**Sus scrofa A0A480YNR0 (Ornithine aminotransferase)**

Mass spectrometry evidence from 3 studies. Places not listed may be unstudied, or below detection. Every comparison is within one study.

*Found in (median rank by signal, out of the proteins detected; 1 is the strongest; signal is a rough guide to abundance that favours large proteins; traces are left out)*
* pituitary gland — no. 430 of 6400 (1 study)
* vocal fold — no. 360 of 1600 (1 study)
* small intestine submucosa — no. 450 of 1300 (1 study)
* heart — no. 670 of 1400 (1 study)